== Os06g0643900 (Purple acid phosphatase) in Oryza sativa [A0A0P0WZ91] ==

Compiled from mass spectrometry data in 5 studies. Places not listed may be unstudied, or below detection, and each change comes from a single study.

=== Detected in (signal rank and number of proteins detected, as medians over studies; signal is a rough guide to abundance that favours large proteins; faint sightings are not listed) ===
  leaf	#1500 of 7700 (4 studies, 530 to 3800)
  seedling	#1200 of 4200 (1 study)
  seed	#1700 of 6000 (1 study)

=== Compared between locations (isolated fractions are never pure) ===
  seed vs leaf — Oryza sativa — 3.3-fold lower (n=3)